NUCB1 (Nucleobindin-1), Canis lupus [E2RSV9]

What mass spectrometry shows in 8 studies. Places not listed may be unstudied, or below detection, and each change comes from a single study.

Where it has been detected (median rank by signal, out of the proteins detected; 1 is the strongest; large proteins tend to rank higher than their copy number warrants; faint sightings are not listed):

- cerebrospinal fluid	rank 140 of 1000 (1 study)
- mammary tumor	rank 350 of 2000 (1 study)
- endothelial colony-forming cells	rank 1300 of 7200 (1 study)
- MDCK cells (Canis lupus familiaris with Influenza A virus)	rank 720 of 1300 (1 study)
- SI-6 cells (Canis lupus familiaris with Influenza A virus)	rank 760 of 1300 (1 study)

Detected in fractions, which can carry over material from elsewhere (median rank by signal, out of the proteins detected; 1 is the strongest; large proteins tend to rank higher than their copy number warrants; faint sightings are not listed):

- MDCK cells, extracellular vesicles	rank 93 of 780 (1 study)
- adipose-derived mesenchymal stem cells, culture medium	rank 80 of 580 (2 studies, 72 to 89)
- cerebrospinal fluid, depleted of abundant proteins	rank 140 of 1100 (1 study)
- cerebrospinal fluid, SEC fraction 5	rank 160 of 1200 (1 study)
- cerebrospinal fluid, extracellular vesicles	rank 350 of 1300 (1 study)
- jejunum, mucus	rank 810 of 3500 (1 study)

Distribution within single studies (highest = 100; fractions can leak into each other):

- fractions of cerebrospinal fluid: whole 100, depleted of abundant proteins 90, SEC fraction 5 55, extracellular vesicles 19, down to SEC fraction 4 7

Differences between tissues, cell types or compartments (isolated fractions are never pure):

- SEC fraction 3 (EV-enriched) vs intact CSF, in pooled cerebrospinal fluid from dogs: 4.6× lower (n=3)
- SEC fraction 3 vs SEC fraction 5, in pooled cerebrospinal fluid from dogs: 3.2× lower (n=3)